**Gallus gallus A0A1D5PUG2 (Sarcosine dehydrogenase)**

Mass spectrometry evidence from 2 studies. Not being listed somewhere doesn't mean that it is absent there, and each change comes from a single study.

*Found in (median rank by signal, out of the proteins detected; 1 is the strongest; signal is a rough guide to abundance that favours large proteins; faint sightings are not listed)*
chondrogenic micromass culture | #3900 of 5900 (1 study)

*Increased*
day 6 vs day 1 of chondrogenic culture [chondrogenic micromass cultures from chicken embryonic limb bud chondroprogenitor cells]: 2.4× (n=3)

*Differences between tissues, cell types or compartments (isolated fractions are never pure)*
migrasomes (trypsin) vs cell body [Gallus gallus embryo cells]: 3.4× higher (n=2)